Title: Protein content of cultured primary human pheochromocytoma cells (1 to 518 of 3626)

Pheochromocytoma is a tumour of the chromaffin cells of the adrenal medulla, which make and store catecholamines such as adrenaline. These cells were isolated from freshly resected human tumours and kept in culture for 24 hours with either the BET bromodomain inhibitor JQ1 or the DMSO vehicle. JQ1 blocks BRD4 and related proteins from reading acetylated histones, which dampens transcription driven by super-enhancers. This page combines both treatments to describe the overall protein content of the cells.

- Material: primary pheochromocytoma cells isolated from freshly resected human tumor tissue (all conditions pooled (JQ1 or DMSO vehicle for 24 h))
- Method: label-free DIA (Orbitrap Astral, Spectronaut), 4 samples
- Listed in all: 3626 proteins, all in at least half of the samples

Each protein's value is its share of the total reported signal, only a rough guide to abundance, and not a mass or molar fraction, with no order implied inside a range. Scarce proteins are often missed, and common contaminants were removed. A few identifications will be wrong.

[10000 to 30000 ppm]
- ACTB
- CHGA
- H2AC11/H2AC20/H2AC18/…
- H2BC12/H2BC12L/H2BC5/…
- H4C1
- SCG2

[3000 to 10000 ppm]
- ALDH2
- ALDOA
- ANXA5
- ATP5F1A
- ATP5F1B
- CALM1/CALM2/CALM3
- CHGB
- EEF1A1
- GAPDH
- H1-0
- H1-4
- H3C1/H3-4/H3C15
- HNRNPA2B1
- HNRNPA3
- HSP90AB1
- HSPA5
- HSPA8
- HSPD1
- HSPE1
- MDH1
- MDH2
- PCSK1N
- PDIA3
- PPIA
- RPS27A
- SFN
- SLC25A5
- TH
- TUBA1B
- TUBB4B
- UCHL1
- VIM
- YWHAB

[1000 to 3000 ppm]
- ABAT
- ABCB1
- ABCB5
- ACADM
- ACLY
- ACO2
- ACTA2
- ACTN4
- ADH1C
- AHCY
- ALCAM
- ANXA2
- AP2A1
- ARF3/ARF1
- ASL
- ATP1A1
- ATP1A2
- ATP1B1
- ATP5PO
- ATP6V0D1
- ATP6V1A
- ATP6V1B2
- BPNT1
- CALR
- CANX
- CAPZA2
- CFL1
- CLTA
- CLTC
- COX5A
- COX5B
- COX6B1
- COX7C
- CPE
- CPSF6
- CS
- CUL5
- CYB561
- CYB5A
- CYB5R3
- CYP21A2
- DBH
- DDX39A
- DDX5
- DPYSL2
- DPYSL3
- EEF1G
- EEF2
- EFTUD2
- EIF5A
- ENO1
- ETFA
- ETFB
- FDXR
- GDI1
- GLO1
- GNA13
- GNB2
- GOT2
- H1-5
- H3-7
- HADHA
- HADHB
- HNRNPA1
- HNRNPD
- HNRNPH1
- HNRNPK
- HNRNPU
- HSP90B1
- HSPA9
- IDH1
- IDH3A
- LMNA
- LMNB1
- MACROH2A1
- ME1
- MSN
- MYL6
- NCL
- NCOA5
- NDUFS1
- NME2
- NPM1
- P4HB
- PARK7
- PC
- PCBP1
- PEBP1
- PGAM1
- PGK1
- PGRMC1
- PHB1
- PKM
- PRDX1
- PRDX3
- PURA
- QDPR
- RAB11A
- RAB1B
- RAB27A
- RAB3C
- RAB3D
- RAB7A
- RAN
- RAP1B
- RDX
- RHOA
- RPL8
- RPLP2
- RPS13
- RPS14
- RPS18
- RPS19
- RPS20
- RPS25
- RPS4X
- RPSA
- RTN3
- SET
- SLC25A3
- SLC25A4
- SPTAN1
- SRSF2
- SRSF3
- TALDO1
- TKT
- TMSB10
- TPI1
- TPM3
- TRAP1
- TUBB
- TUBB2A
- UQCRC1
- VAMP2
- VAT1
- VAT1L
- VCP
- VDAC1
- VDAC2
- VDAC3
- YWHAE
- YWHAZ

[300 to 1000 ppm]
- ACAA2
- ACADVL
- ACAT1
- ACTN1
- ACTR1B
- ACTR3
- ADH7
- AHNAK
- AIFM1
- AK2
- AKR1A1
- AKR1B1
- AKR1B10
- AKR1B15
- ALDH6A1
- ALDH9A1
- ALYREF
- ANXA6
- AP2A2
- AP2M1
- APOE
- ARCN1
- ARHGAP1
- ARHGDIA
- ARL8B
- ARPC4
- ATP2A2
- ATP5F1C
- ATP5F1D
- ATP5ME
- ATP5PB
- ATP6V1C1
- ATP6V1E1
- BGN
- BTF3L4
- C3
- CA1
- CALD1
- CALU
- CAP1
- CAT
- CBR1
- CCT2
- CCT5
- CCT6A
- CCT7
- CCT8
- CIRBP
- CISD1
- CKMT1A
- CLTB
- COL6A3
- COPA
- COPB2
- COTL1
- CTNND1
- CTTN
- CYCS
- DAD1
- DARS1
- DCTN2
- DDB1
- DDOST
- DDX1
- DECR1
- DES
- DHCR7
- DHX9
- DLAT
- DLD
- DLST
- DNM3
- DYNC1H1
- ECHS1
- EEF1A2
- EEF1B2
- EEF1D
- EFEMP1
- EHD3
- EHD4
- EIF2S1
- EIF4A1
- EIF4A2
- ELAVL1
- ENO2
- ENO3
- ERH
- ERLIN2
- ERO1A
- ETFDH
- EWSR1
- FABP4
- FH
- FKBP1A
- FKBP2
- FKBP3
- FLNA
- FLOT1
- FLOT2
- FTH1
- FUBP1
- FUS
- GANAB
- GATD3
- GDI2
- GH1
- GLUD1
- GLUL
- GNAI2
- GNAO1
- GNAS
- GNG12
- GNG2
- GNG5
- GOT1
- GPI
- GSN
- GSTM1
- GSTM3
- GSTP1
- H2AZ1/H2AZ2
- HACD3
- HADH
- HDGFL3
- HK1
- HMGB1
- HNRNPAB
- HNRNPC
- HNRNPDL
- HNRNPL
- HNRNPM
- HNRNPR
- HNRNPUL2
- HP1BP3
- HPCAL1
- HSD17B4
- HSP90AA1
- HSPG2
- HYOU1
- IDH2
- ILF3
- IMMT
- IMPA1
- IVD
- LAMP1
- LASP1
- LDHA
- LMAN2
- LMNB2
- LONP1
- MAOB
- MAP1B
- MAPK1
- MAT2A
- MATR3
- MGST1
- MYH9
- MYL12B/MYL12A
- MYO1D
- NAPA
- NAXE
- NCAM1
- NDUFA4
- NDUFA4L2
- NDUFS2
- NDUFS3
- NDUFS4
- NDUFV1
- NDUFV2
- NID1
- NME1
- NONO
- NPY
- NSF
- NUCB1
- OGDH
- P0DOX7 – Immunoglobulin kappa light chain
- PA2G4
- PABPC1
- PAFAH1B2
- PCBD1
- PCBP2
- PCSK1
- PDHA1
- PDHB
- PDIA6
- PFN1
- PHB2
- PLEC
- PMPCB
- PNMT
- PPIB
- PPP1CA
- PPP2CB
- PPP2R1A
- PRDX2
- PRDX4
- PRDX5
- PRDX6
- PRKCSH
- PRPF19
- PSAP
- PSMA1
- PSMA4
- PSMA5
- PSMA6
- PSMA7
- PSMB1
- PSMC4
- PSMD7
- PSME1
- PTBP1
- PTMA
- PTPRN
- PYGM
- RAB10
- RAB11B
- RAB14
- RAB27B
- RAB2A
- RAB5A
- RAC1
- RACK1
- RAD23B
- RBBP4
- RBM3
- RBMX
- RPL10A
- RPL11
- RPL12
- RPL13
- RPL15
- RPL17
- RPL19
- RPL22
- RPL23
- RPL23A
- RPL26
- RPL27
- RPL30
- RPL31
- RPL35A
- RPL38
- RPL4
- RPL5
- RPL6
- RPL7A
- RPLP0
- RPN1
- RPN2
- RPS10
- RPS11
- RPS12
- RPS15
- RPS15A
- RPS16
- RPS2
- RPS26
- RPS28
- RPS3
- RPS3A
- RPS5
- RPS6
- RPS7
- RPS9
- RTN1
- RTN4
- S100A10
- S100A6
- SAR1A
- SCG3
- SCG5
- SCP2
- SDHA
- SDHB
- SEC22B
- SEC61B
- SELENBP1
- SEPTIN11
- SEPTIN7
- SFPQ
- SH3BGRL3
- SKP1
- SLC25A1
- SLC25A12
- SLC25A13
- SND1
- SNRPD2
- SNRPD3
- SNRPGP15/SNRPG
- SOD2
- SPOCK1
- SPOCK2
- SPTBN1
- SRSF1
- SRSF4
- SRSF7
- STXBP1
- STXBP3
- SUCLA2
- SUCLG1
- SUMO3
- SUOX
- SYNE3
- SYP
- SYT1
- TAGLN2
- TAGLN3
- TLN1
- TM9SF2
- TMED10
- TMED4
- TMED9
- TMSB4X
- TNS1
- TOMM20
- TPM1
- TPPP3
- TRA2B
- TRIM28
- TST
- TUFM
- TXNL1
- U2SURP
- UBA1
- UBE2N
- UQCRFS1P1/UQCRFS1
- UQCRQ
- USP5
- VAPA
- VAPB
- VCL
- VGF
- WDR1
- YWHAG
- YWHAH
- YWHAQ

Alongside histones, actin and metabolic enzymes, the dense-core secretory granule proteins chromogranin-A, secretogranin-1 (CHGB), secretogranin-2 and ProSAAS rank near the top, as does tyrosine hydroxylase, the rate-limiting enzyme of catecholamine synthesis, all in keeping with chromaffin-cell origin. Vimentin and smooth-muscle actin are also prominent, which may reflect stromal or vascular cells carried over into the primary culture. The profile averages JQ1-treated and vehicle-treated cells.